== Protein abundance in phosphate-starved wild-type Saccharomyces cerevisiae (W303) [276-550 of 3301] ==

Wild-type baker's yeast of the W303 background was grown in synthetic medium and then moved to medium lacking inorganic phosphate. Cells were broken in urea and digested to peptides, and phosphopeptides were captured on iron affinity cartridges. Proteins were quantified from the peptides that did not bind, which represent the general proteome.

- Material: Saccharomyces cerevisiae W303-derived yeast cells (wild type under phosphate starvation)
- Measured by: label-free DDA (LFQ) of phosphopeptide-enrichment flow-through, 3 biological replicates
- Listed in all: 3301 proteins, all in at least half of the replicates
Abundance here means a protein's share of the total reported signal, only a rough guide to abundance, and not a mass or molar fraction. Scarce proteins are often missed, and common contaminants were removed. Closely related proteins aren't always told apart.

RPP1B: 0.071%; DED1: 0.071%; GPH1: 0.071%; SAR1: 0.071%; ALD4: 0.07%; AAC1: 0.07%; IDH2: 0.07%; RTC3: 0.069%; YNL208W: 0.069%; SDH1: 0.069%; YPR1: 0.069%; PEX25: 0.069%; SFB2: 0.068%; ERG9: 0.068%; GCV3: 0.068%; RPL18B/RPL18A: 0.067%; YBR085C-A: 0.067%; IDI1: 0.067%; HSP78: 0.066%; EGD2: 0.066%; TUF1: 0.065%; CMD1: 0.065%; YCP4: 0.065%; ASN2: 0.064%; ATP4: 0.064%; SDS24: 0.063%; SIS1: 0.063%; GTT1: 0.062%; AAT2: 0.062%; HIS4: 0.062%.
TPS2: 0.062%; VMA5: 0.062%; PRX1: 0.062%; NOP1: 0.061%; RPS29A: 0.061%; MBF1: 0.061%; EHT1: 0.061%; ADE3: 0.061%; IDH1: 0.061%; HSP82: 0.061%; ILV2: 0.061%; MLC1: 0.061%; ACS2: 0.061%; GVP36: 0.06%; TIF3: 0.06%; LYS12: 0.06%; SUB2: 0.06%; SPE3: 0.06%; NPL3: 0.059%; ARC1: 0.059%; ALA1: 0.059%; SBA1: 0.059%; ATP14: 0.059%; DPM1: 0.058%; DAK1: 0.058%; VMA13: 0.058%; COX4: 0.058%; IFM1: 0.058%; VTC2: 0.057%; DUG1: 0.057%.
GUA1: 0.057%; FUR1: 0.057%; TMA17: 0.057%; PYC2: 0.056%; ATP5: 0.056%; ILV3: 0.056%; TRP5: 0.056%; RPS29B: 0.056%; ADE12: 0.055%; HMF1: 0.055%; RPN8: 0.055%; MRP8: 0.055%; LYS21: 0.055%; ATP7: 0.055%; TYS1: 0.054%; RPL16B: 0.054%; YPR010C-A: 0.054%; RDL1: 0.054%; SUI1: 0.054%; RTN1: 0.053%; SAM1: 0.053%; APA1: 0.053%; RPL6A: 0.052%; TRR1: 0.052%; ARO8: 0.052%; ABP1: 0.052%; GLN1: 0.052%; PDB1: 0.051%; LPD1: 0.051%; STF2: 0.051%.
LAP3: 0.051%; EGD1: 0.051%; NOP56: 0.051%; TIF5: 0.051%; CHC1: 0.051%; UBC4: 0.051%; NOP58: 0.051%; DED81: 0.05%; SIP18: 0.05%; URA2: 0.05%; BGL2: 0.05%; VTC3: 0.049%; SGT2: 0.049%; CBF5: 0.049%; RIP1: 0.049%; INO1: 0.049%; YNK1: 0.049%; DCS1: 0.049%; ACH1: 0.048%; CYT1: 0.048%; APE1: 0.048%; YFH7: 0.048%; YPT1: 0.048%; ALD5: 0.048%; GAD1: 0.047%; VTC1: 0.047%; COR1: 0.047%; CDS1: 0.047%; RPL4B: 0.047%; POL30: 0.047%.
YHR112C: 0.047%; RPT5: 0.047%; GDH1: 0.047%; GFA1: 0.046%; VMA7: 0.046%; CPR5: 0.046%; FAA1: 0.046%; ARO1: 0.045%; PRE6: 0.045%; FPR3: 0.045%; RPS7B: 0.045%; MRH1: 0.044%; ATP16: 0.044%; SCS2: 0.044%; UGA1: 0.044%; PRE10: 0.044%; EXG1: 0.044%; FMP16: 0.044%; GAS1: 0.043%; ADE17: 0.043%; CPR3: 0.043%; TOR1: 0.043%; SSD1: 0.043%; RIB3: 0.043%; TKL2: 0.043%; MVD1: 0.043%; SAC6: 0.043%; NDE1: 0.043%; ADE57: 0.042%; SOL4: 0.042%.
BDH1: 0.042%; INH1: 0.042%; PRO3: 0.042%; IDP2: 0.042%; RVB1: 0.042%; KGD1: 0.041%; SUI2: 0.041%; HXT5: 0.041%; COX6: 0.041%; YMR099C: 0.041%; ABF2: 0.041%; LAT1: 0.04%; SEC72: 0.04%; DPS1: 0.04%; ATP3: 0.04%; RTN2: 0.04%; FRS2: 0.04%; YMR090W: 0.04%; KGD2: 0.04%; LYS20: 0.04%; GUK1: 0.04%; SSB2: 0.04%; BFR1: 0.039%; ARO2: 0.039%; ARF2: 0.039%; NHP2: 0.039%; NDI1: 0.039%; ADH4: 0.039%; TUB2: 0.039%; COQ6: 0.039%.
GLC7: 0.039%; ILS1: 0.038%; ARO3: 0.038%; ARP3: 0.038%; PHO8: 0.038%; YRB1: 0.038%; LSC1: 0.038%; HIS1: 0.038%; SEC17: 0.037%; VMA10: 0.037%; BMH2: 0.037%; VPH1: 0.037%; PRE8: 0.037%; YHM2: 0.037%; MDH3: 0.036%; UBC1: 0.036%; SER1: 0.036%; APE2: 0.036%; TIF6: 0.036%; SEC14: 0.036%; ASN1: 0.036%; GRE2: 0.036%; SEC23: 0.036%; RVS167: 0.036%; LSC2: 0.035%; SEC61: 0.035%; CDC60: 0.035%; PRE7: 0.035%; LYS1: 0.035%; YPL225W: 0.035%.
AHA1: 0.035%; CCT3: 0.035%; DYS1: 0.035%; FRD1: 0.035%; RPT4: 0.035%; FES1: 0.035%; RPB10: 0.035%; OM45: 0.035%; SCW4: 0.034%; VPS1: 0.034%; GRS1: 0.034%; CPS1: 0.034%; UBA1: 0.034%; HMO1: 0.034%; ILV6: 0.034%; HHT1: 0.033%; GET3: 0.033%; SDH2: 0.033%; BNA5: 0.033%; GSY2: 0.033%; YJR096W: 0.033%; YSA1: 0.033%; BUD7: 0.033%; YRA1: 0.033%; CCT7: 0.033%; YNR034W-A: 0.033%; GCD11: 0.032%; THS1: 0.032%; HCR1: 0.032%; KAP123: 0.032%.
DDR48: 0.032%; CCP1: 0.031%; YDR341C: 0.031%; DCS2: 0.031%; SEC31: 0.031%; ATP15: 0.031%; JNM1: 0.031%; YOP1: 0.031%; NSR1: 0.031%; RIM1: 0.031%; TIM10: 0.031%; RPT3: 0.031%; ATP17: 0.031%; TGL3: 0.031%; RPN6: 0.031%; PRE5: 0.031%; SUP35: 0.031%; NNR1: 0.031%; TOM40: 0.031%; FRS1: 0.03%; RPG1: 0.03%; GPG1: 0.03%; SCP160: 0.03%; RNA1: 0.03%; SER3: 0.03%; COP1: 0.03%; ADH3: 0.03%; CCS1: 0.03%; SUP45: 0.03%; COX1/AI3/AI1/…: 0.03%.
RHO1: 0.03%; ARB1: 0.03%; GDI1: 0.029%; PHO88: 0.029%; RPN1: 0.029%.